**Emg1, Ribosomal RNA small subunit methyltransferase NEP1 in Mus musculus**

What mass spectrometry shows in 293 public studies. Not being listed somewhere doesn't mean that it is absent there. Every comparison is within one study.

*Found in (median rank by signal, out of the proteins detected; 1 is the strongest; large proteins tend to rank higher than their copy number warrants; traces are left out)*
• cortical GFP-negative cells	rank 310 of 3900 (2 studies, 200 to 430)
• N9 microglia	rank 780 of 6300 (1 study)
• activated splenocytes	rank 1000 of 5000 (1 study)
• blood progenitor cells	rank 1300 of 8300 (1 study)
• activated B cells	rank 1300 of 7800 (2 studies, 1200 to 1400)
• immortalized macrophages	rank 1100 of 4900 (1 study)
• T cells	rank 1300 of 6100 (3 studies, 1200 to 1300)
• activated CD4+ T cells	rank 1100 of 4600 (2 studies, 920 to 1400)
• Y1 cells	rank 980 of 3400 (1 study)
• lung adenocarcinoma cells	rank 1300 of 5500 (1 study)
• CD8+ T cells	rank 1400 of 6500 (15 studies, middle half 1100 to 1700)
• pluripotent stem cells	rank 1500 of 7000 (1 study)
• IMG microglial cells	rank 1600 of 7700 (2 studies, 1500 to 1600)
• naive CD8+ T cells	rank 1300 of 4700 (2 studies, 920 to 1600)
• hematopoietic progenitor cells	rank 1500 of 6600 (1 study)
• embryo	rank 1400 of 5700 (1 study)
• B16-F10 cells	rank 1600 of 7400 (1 study)
• cytotoxic T cells	rank 1500 of 6600 (5 studies, 1400 to 1600)
• embryonic stem cells	rank 1400 of 5000 (25 studies, middle half 1000 to 1600)
• spleen B cells	rank 1500 of 5900 (2 studies, 1400 to 1600)
• CD4+ T cells	rank 1700 of 7100 (7 studies, 1000 to 2400)
• T-cell blasts	rank 1300 of 4100 (1 study)
• retinal progenitor cells	rank 1400 of 4700 (1 study)
• E0771 cells	rank 1600 of 6000 (1 study)
• preCFU-E bone marrow progenitors	rank 1400 of 4400 (1 study)
• J774A.1 cells	rank 1600 of 5900 (1 study)
• MH22a cells	rank 1600 of 6300 (1 study)
• lymph node T cells	rank 1700 of 7000 (1 study)
• bone marrow pro/pre-B cells	rank 1400 of 4200 (1 study)
• Hepa 1-6 cells	rank 1700 of 6100 (2 studies, 1500 to 1800)
• head	rank 1600 of 5800 (1 study)
• gastruloids	rank 1500 of 5000 (1 study)
• hepatoma cells	rank 2000 of 8600 (1 study)
• spermatogonia	rank 1900 of 7300 (1 study)
• BV-2 cells	rank 1800 of 6200 (3 studies, 1600 to 2700)
• intestinal organoids	rank 1700 of 5300 (2 studies, 1500 to 1800)
• leukemia stem cells	rank 1800 of 6100 (2 studies, 1400 to 2100)
• immortalized bone marrow-derived macrophages	rank 1600 of 5100 (3 studies, 1400 to 2600)
• CGR8 cells	rank 1800 of 6000 (1 study)
• Th2 cells	rank 2000 of 7200 (2 studies, 1800 to 2100)
• Pfa1 cells	rank 1500 of 4100 (1 study)
• naive CD4+ T cells	rank 1500 of 3800 (3 studies, 1400 to 1600)
• thymus	rank 2100 of 7900 (2 studies, 1800 to 2400)
• marginal zone B cells	rank 1700 of 4900 (1 study)
• splenic marginal zone B cells	rank 1700 of 4900 (1 study)
• somites	rank 2100 of 7500 (1 study)
• Th17 cells	rank 1600 of 4600 (2 studies, 1200 to 2000)
• MEF cells	rank 1700 of 5100 (1 study)
• primary myoblasts	rank 1800 of 5000 (2 studies, 1700 to 1800)
• preMegE bone marrow progenitors	rank 1600 of 4200 (1 study)
• Neuro-2a cells	rank 2100 of 7200 (2 studies, 1400 to 2900)
• anterior presomitic mesoderm	rank 2200 of 7500 (1 study)
• small cell lung cancer cells	rank 1900 of 5700 (1 study)
• pancreatic cancer organoids	rank 1800 of 5100 (1 study)
• BMA3.1A7 cells	rank 1900 of 5500 (1 study)
• kidney medullary cells	rank 1700 of 4200 (1 study)
• NSC-34 cells	rank 2100 of 6300 (1 study)
• natural killer cells	rank 1800 of 4600 (2 studies, 1400 to 2100)
• mIMCD-3 cells	rank 1900 of 5100 (2 studies, 1400 to 2300)
• Ba/F3 cells	rank 1900 of 4900 (3 studies, 1600 to 2700)
• AML12 cells	rank 2000 of 5800 (2 studies, 2000 to 2100)
• iKras PDAC cells	rank 2000 of 5100 (1 study)
• muscle satellite cells	rank 1400 of 2700 (1 study)
• embryonic fibroblasts	rank 2200 of 6400 (16 studies, middle half 1700 to 2400)
• tenocytes	rank 2200 of 6200 (1 study)
• pre-B cells	rank 1600 of 3100 (1 study)
• posterior presomitic mesoderm	rank 2500 of 7400 (1 study)
• GT1-7 cells	rank 1900 of 4200 (1 study)
• RAW264.7 cells	rank 2100 of 5300 (3 studies, 1200 to 2500)
• neuroblastoma tumor	rank 2700 of 8200 (2 studies, 2400 to 3000)
• blastocyst	rank 1900 of 4200 (3 studies, 1000 to 2200)
• B cells	rank 2300 of 6000 (3 studies, 1600 to 3300)
• blood myeloid cells	rank 2300 of 6000 (1 study)
• spermatocytes	rank 2500 of 7000 (1 study)
• colon epithelium (Mus musculus with Citrobacter rodentium)	rank 2400 of 6300 (1 study)
• Hoxb8-FL cells	rank 1600 of 2600 (1 study)
• cancer-associated fibroblasts	rank 2300 of 5500 (1 study)
• lineage-negative bone marrow cells	rank 2000 of 4000 (1 study)
• LLC cells	rank 2300 of 5500 (1 study)
• fibroblasts	rank 2500 of 6400 (2 studies, 1700 to 3300)
• LM3 cells	rank 2400 of 5800 (1 study)
• mammary tumor cells	rank 1600 of 2700 (1 study)
• pancreatic cancer cells	rank 2700 of 7100 (1 study)
• MutuDC cells	rank 2600 of 6400 (1 study)
• AML cells	rank 2400 of 5600 (1 study)
• CLU177 cells	rank 2100 of 4100 (1 study)
• spleen	rank 2700 of 7000 (10 studies, middle half 2300 to 3300)
• spleen T cells	rank 1900 of 3300 (1 study)
• intestinal epithelial cells	rank 2900 of 7300 (1 study)
• NIH-3T3 cells	rank 2400 of 4900 (7 studies, 410 to 3300)
• embryo head	rank 3000 of 7400 (1 study)
• cortical thymic epithelial cells	rank 1900 of 2900 (1 study)
• muscle stem cells	rank 2700 of 5900 (2 studies, 2100 to 3300)
• spinal cord neural stem cells	rank 2600 of 5400 (1 study)
• round spermatids	rank 2800 of 6100 (2 studies, 900 to 4700)
• microglia	rank 2900 of 6600 (6 studies, 1300 to 3400)
• mini-oocytes	rank 2800 of 6000 (1 study)
• peritoneal mast cells	rank 2600 of 4700 (1 study)
• colon (Mus musculus with Citrobacter rodentium)	rank 2600 of 4700 (1 study)
• bone marrow-derived macrophages	rank 3100 of 6300 (5 studies, 2600 to 5000)
• B16 cells	rank 2900 of 5600 (1 study)
• bone marrow	rank 3400 of 7600 (2 studies, 3000 to 3900)
• pancreas	rank 3400 of 7400 (2 studies, 2900 to 3900)
• neural stem cells	rank 3100 of 6000 (2 studies, 1400 to 4800)
• cultured microglia	rank 3400 of 7000 (1 study)
• small intestine epithelium	rank 2600 of 4200 (2 studies, 2300 to 2900)
• large intestine	rank 3500 of 7300 (1 study)
• NCU10K cells	rank 2500 of 3600 (1 study)
• spinal cord stem cell cultures	rank 2900 of 4900 (1 study)
• gastric epithelial cells	rank 2800 of 4400 (1 study)
• preosteoclasts	rank 3100 of 5600 (1 study)
• colon	rank 3900 of 8800 (3 studies, 3000 to 5000)
• γδT17 cells	rank 3300 of 6100 (1 study)
• bEnd.3 cells	rank 3200 of 5600 (1 study)
• Hoxb8 progenitor cells	rank 3000 of 4800 (1 study)
• ovary	rank 3600 of 6900 (2 studies, 3200 to 4000)
• bone marrow monocytes	rank 2800 of 4200 (1 study)
• colon epithelial cells	rank 3500 of 6200 (2 studies, 1900 to 5000)
• macrophages	rank 3300 of 5500 (2 studies, 3100 to 3400)
• splenic red pulp macrophages	rank 3600 of 6400 (1 study)
• C2C12 myotubes	rank 3300 of 5400 (2 studies, 2500 to 4000)
• ileum	rank 3500 of 6100 (1 study)
• paw skin	rank 3800 of 6900 (2 studies, 3300 to 4300)
• lung tumor	rank 3400 of 5500 (1 study)
• small intestine	rank 3800 of 6900 (1 study)
• C2C12 cells	rank 3600 of 6100 (2 studies, 2500 to 4700)
• liver	rank 3800 of 6600 (20 studies, middle half 3100 to 4400)
• skin fibroblasts	rank 3400 of 5400 (1 study)
• spinal cord macrophages	rank 4400 of 8400 (1 study)
• pancreatic islets	rank 4500 of 8500 (2 studies, 4000 to 5000)
• kidney glomerulus	rank 4600 of 8800 (1 study)
• cortical neurons	rank 4000 of 6200 (2 studies, 3300 to 4600)
• hepatocytes	rank 4200 of 6600 (3 studies, 1300 to 4700)
• testis	rank 4700 of 8400 (3 studies, 3000 to 5600)
• glomeruli	rank 5100 of 9700 (1 study)
• proximal colon	rank 4100 of 5900 (1 study)
• distal colon	rank 4100 of 6000 (1 study)
• stomach	rank 4700 of 7700 (2 studies, 4200 to 5200)
• ML-1 cells	rank 4500 of 7000 (1 study)
• kidney	rank 4500 of 7100 (6 studies, 2300 to 7200)
• forebrain	rank 4700 of 7600 (1 study)
• kidney tubules	rank 4500 of 6600 (1 study)
• peritoneal macrophages	rank 4600 of 6800 (1 study)
• intestine	rank 5200 of 8000 (1 study)
• MIN6 cells	rank 5400 of 8300 (1 study)
• brain endothelial cells	rank 5100 of 7200 (1 study)
• lung	rank 5800 of 8800 (2 studies, 5300 to 6400)

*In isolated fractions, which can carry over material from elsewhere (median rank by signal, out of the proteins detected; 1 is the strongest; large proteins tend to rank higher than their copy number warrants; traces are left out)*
• Neuro-2a cells, insoluble fraction	rank 120 of 800 (1 study)
• pluripotent stem cells, chromatin	rank 440 of 5600 (1 study)
• embryonic stem cells, chromatin	rank 470 of 3400 (6 studies, 97 to 600)
• embryonic stem cells, acid-extracted histones	rank 320 of 1200 (1 study)
• embryonic stem cells, mitotic chromosomes	rank 540 of 3100 (1 study)
• embryonic stem cells, nuclear extract	rank 640 of 3800 (1 study)
• leptotene/zygotene spermatocytes, chromatin	rank 460 of 1700 (1 study)
• embryonic stem cells, nucleus	rank 970 of 5400 (2 studies, 840 to 1100)
• liver, pericentric heterochromatin	rank 630 of 2100 (1 study)
• early differentiated embryonic stem cells, chromatin	rank 910 of 4200 (1 study)
• epiblast stem cells, chromatin	rank 1000 of 4000 (1 study)
• C2C12 cells, nucleus	rank 1400 of 5800 (1 study)

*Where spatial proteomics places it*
• nucleus, non-chromatin	E14TG2a cells
• nucleus	RAW264.7 cells
• nucleus, including nuclear pore complex	cortical neurons

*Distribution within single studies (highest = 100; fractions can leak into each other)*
• blastocyst 100, morula 48, 8-cell embryo 38, 4-cell embryo 14, down to late 2-cell embryo 11
• BV-2 cells 100, microglia 69, cultured microglia 22
• fractions of neural stem cells: nucleus 100, cytosol 22, whole 16
• fractions of 4T1 cells: small extracellular vesicles 100, large extracellular vesicles 71, 2800 g pellet 37, blebbisomes 15

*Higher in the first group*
• mouse oocytes and preimplantation embryos | 8-cell embryo vs 4-cell embryo | 2.7-fold (n=3)
• primary B cells from mouse lymph nodes, activated in culture | LPS + IL-4 stimulation vs naive | 1.5-fold (n=3)
• B cells purified from lymph nodes of adult C57BL/6 mice | anti-IgM + anti-CD40 (40 h) vs naive | 1.5-fold (n=3)
• blastocysts from C57BL/6J female x PWK/PhJ male mice, cultured in vitro from 8-cell embryos vs full-grown oocytes of C57BL/6J female mice | blastocyst vs full-grown oocyte | quantified only in Blastocyst (n=2)
• bone marrow-derived macrophages differentiated in vitro with M-CSF from C57BL/6J mice | LPS plus dexamethasone vs LPS alone (24 h) | 1.6-fold (n=4)
• EpCAM+ colonic epithelial cells sorted from distal colon of C57BL/6 mice | wild-type C. rodentium-attached cells (6 dpi) vs uninfected | 1.4-fold (n=3)
• EpCAM+ colonic epithelial cells sorted from distal colon of C57BL/6 mice | CRM12 C. rodentium-attached cells (6 dpi) vs uninfected | 1.5-fold (n=3)
• mouse embryonic fibroblasts and early iPSC colonies during reprogramming with Yamanaka factors | CYLD-deficient vs wild-type, day 3 of reprogramming | 1.6-fold (n=3)
• mouse embryonic fibroblasts and early iPSC colonies during reprogramming with Yamanaka factors | CYLD-deficient vs wild-type, day 4 of reprogramming | 1.6-fold (n=3)
• intestinal epithelial cells isolated from the colon of mice | wild-type Citrobacter rodentium infection vs uninfected | 1.5-fold (n=2)
• kidney of adult male C57Bl6 mice | 30% caloric restriction vs ad libitum feeding, both with vehicle | quantified only in restriction + vehicle (n=5)
• mouse oocytes and preimplantation embryos | late 2-cell embryo vs late 1-cell embryo | quantified only in late 2-cell (n=3)
• liver of mice | liver-specific Lonp1 knockout vs wild type | 1.8-fold (n=3)
• oocyte-like cells (mini-oocytes) induced in culture from mouse embryonic stem cells vs fully grown oocytes collected from ovaries of mice | 4F mini-oocytes (day 21) vs in vivo fully grown oocytes | 4.3-fold (n=3)
• oocyte-like cells (mini-oocytes) induced in culture from mouse embryonic stem cells vs fully grown oocytes collected from ovaries of mice | 8F mini-oocytes (day 21) vs in vivo fully grown oocytes | 3.9-fold (n=3)
• naive CD4+ T cells purified from spleens of mice | 24 h activation with anti-CD3/CD28 vs resting, young mice | 1.7-fold (n=3)
• retina of mice | Ddx41 KI/KI knock-in vs wild type | 1.5-fold (n=3)

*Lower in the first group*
• splenic follicular B cells from mice, sorted and activated in culture with anti-IgM and IL-4 for 24 h | Myc knockout vs control | 1.6-fold (n=3)
• CD8 T cells sorted from lymph nodes of P14 TCR-transgenic mice after in vitro peptide stimulation | PD184352 (2 uM) vs no inhibitor, both GP33-stimulated for 24 h | 1.6-fold (n=3)
• EpCAM+ colonic epithelial cells sorted from distal colon of C57BL/6 mice | C. rodentium-attached vs non-attached cells, wild-type infection at 6 dpi | 2.1-fold (n=3)
• EpCAM+ colonic epithelial cells sorted from distal colon of C57BL/6 mice | C. rodentium-attached vs non-attached cells, CRM12 infection at 6 dpi | 1.6-fold (n=3)
• chromatin purified by SPACE from 46C mouse embryonic stem cells | 2i + LIF medium vs serum + LIF medium | 1.6-fold (n=2)
• mini-gut organoids grown from mouse Lgr5+ intestinal stem cells in Matrigel | differentiated enterocyte-like state (Wnt inhibition with IWP-2) vs crypt-like state (Wnt stimulation with CHIR99021) | 3.1-fold (n=3)
• mini-gut organoids grown in Matrigel from mouse Lgr5+ intestinal stem cells | differentiated (Wnt inhibition, IWP-2) vs crypt-like (Wnt stimulation, CHIR99021) | 3.1-fold (n=3)
• kidney of C57BL/6J mice | 4 weeks vs 1 week of age | 1.8-fold (n=10)
• sorted male germ cells from mouse testis | early diplotene vs late pachytene spermatocytes | 1.9-fold (n=3)

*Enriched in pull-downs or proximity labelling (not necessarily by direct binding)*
• mitotic lysate pellet of metaphase-arrested mouse E14Tg2a embryonic stem cells | flow-sorted mitotic chromosomes vs mitotic lysate pellet | 6.2-fold (n=3)
• anti-TET1 ChIP-MS pull-downs from mouse embryonic stem cells grown in serum plus LIF | TET1 pull-down from wild-type cells vs Tet1 knockout cells | 2.2-fold (n=3)
• EU-RNA click-chemistry pull-downs from mouse embryonic stem cells | EU-labelled vs no-EU control, 0 h of NANOG degradation | quantified only in EU 0 h (n=3)
• EU-RNA click-chemistry pull-downs from mouse embryonic stem cells | EU-labelled vs no-EU control, 2 h of NANOG degradation | quantified only in EU 2 h (n=3)
• streptavidin pull-downs with biotinylated RNA oligonucleotides from lysate of mouse NSC-34 cells | Biotin-pd7SK pull-down vs scrambled Biotin-scr control | quantified only in 7SK pull-down (n=3)
• anti-CD5 pull-downs from mouse thymocytes | CD5 pull-down from wild-type vs Cd5-knockout thymocytes, both pervanadate-treated | 11-fold (n=8)

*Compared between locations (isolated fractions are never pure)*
• Mus musculus | brain capillary fraction vs whole brain lysate | 2.6-fold higher (n=4)
• Mus musculus | GFP-positive interneurons vs GFP-negative cells, both from sham mice | 2-fold higher (n=6)
• Mus musculus | GFP-positive interneurons vs GFP-negative cells, both sham | 2.4-fold lower (n=6)
• mouse neural stem cells | nucleus vs whole cell input | 6.2-fold higher (n=4)
• mouse neural stem cells | nucleus vs cytosol | 4.5-fold higher (n=4)
• Mus musculus | pDC vs cDC1 | 1.7-fold lower (n=4)
• Mus musculus T-cell blasts | TIS vs parental cell lysate | 4.1-fold lower (n=3)
• Mus musculus T-cell blasts | exosomes vs parental cell lysate | 55-fold lower (n=3)
• Mus musculus T-cell blasts | TIS vs parental cell lysate | 27-fold lower (n=3)
• Mus musculus T-cell blasts | exosomes vs parental cell lysate | 12-fold lower (n=3)

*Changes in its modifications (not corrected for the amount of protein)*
• S16 phosphorylation (O35130): 3T3-L1 adipocytes differentiated in culture from fibroblasts | insulin stimulation vs no insulin, both untreated | 3.3-fold higher (n=4)
• S16 phosphorylation (O35130): mouse Ba/F3 pro-B cells expressing JAK2 | JAK2 V617F vs wild-type JAK2, both untreated | 4.5-fold lower (n=4)
• S16 phosphorylation (O35130): mouse Ba/F3 pro-B cells expressing JAK2 | EPO vs untreated, wild-type JAK2 | 2.5-fold higher (n=4)
• S16 phosphorylation (O35130): mouse Ba/F3 pro-B cells expressing JAK2 | ruxolitinib and EPO vs EPO alone, wild-type JAK2 | 9.2-fold lower (n=4)
• S16 phosphorylation (O35130): mouse Ba/F3 pro-B cells expressing JAK2 V617F | Ybx1 shRNA knockdown vs non-targeting shRNA | 2.3-fold lower (n=4)
• S16 phosphorylation (O35130): ULK1/ULK2 double knockout mouse embryonic fibroblasts | HBSS starvation (1 h) vs fed DMEM, in ULK1-re-expressing cells | 1.7-fold lower (n=5)
• S16 phosphorylation (O35130): Erk1-knockout, Erk2-null mouse embryonic stem cells expressing analogue-sensitive Erk2 Q103A and inducible cRAF-ErT2 | 4OHT induction of cRAF-ErT2 (2 h) vs non-induced, both with DMSO | 1.9-fold higher (n=3)
• S16 phosphorylation (O35130): Erk1-knockout, Erk2-null mouse embryonic stem cells expressing analogue-sensitive Erk2 Q103A and inducible cRAF-ErT2 | 1-NM-PP1 vs DMSO pretreatment, both with 4OHT induction | 1.4-fold lower (n=3)
• S16 phosphorylation (O35130): hippocampus of adult male C57BL/6N mice | pilocarpine-induced status epilepticus vs mock treatment, both 4 h after, diazepam given to both | 1.4-fold higher (n=4)
• S16 phosphorylation (O35130): mouse NIH3T3 cell clones stably expressing human Erk1 | day 3 vs day 1 after plating, Erk1 R84H | 4.5-fold lower (n=3)
• S2 phosphorylation (O35130): mouse Ba/F3 pro-B cells expressing JAK2 V617F | Ybx1 shRNA knockdown vs non-targeting shRNA | 1.7-fold lower (n=4)
• S2 and/or S5 phosphorylation (O35130): mouse Ba/F3 pro-B cells expressing JAK2 | ruxolitinib and EPO vs EPO alone, wild-type JAK2 | 1.5-fold lower (n=4)
• S5 phosphorylation (O35130): mouse Ba/F3 pro-B cells expressing JAK2 V617F | Ybx1 shRNA knockdown vs non-targeting shRNA | 1.8-fold lower (n=4)
• T25 phosphorylation (O35130): mouse Ba/F3 pro-B cells expressing JAK2 | JAK2 V617F vs wild-type JAK2, both untreated | quantified only in WT untreated (n=4)
• T25 phosphorylation (O35130): mouse Ba/F3 pro-B cells expressing JAK2 | EPO vs untreated, wild-type JAK2 | 2.7-fold higher (n=4)
• T25 phosphorylation (O35130): mouse embryonic stem cells grown in SILAC medium | etoposide (0.5 µM, 4 h) vs untreated | 2-fold lower (n=2)
• T25 phosphorylation (O35130): mouse mammary tumour cells with a conditional p38a (Mapk14) allele, SILAC-labelled cultures, phosphopeptide-enriched | p38a deletion (4-hydroxytamoxifen) vs ethanol vehicle | 1.5-fold lower (n=7)
• Y61 phosphotyrosine (O35130): mouse NMuMG mammary epithelial cells stably expressing the indicated construct | Fgfr2 lacking exon 18 vs full-length Fgfr2 | 2-fold higher (n=3)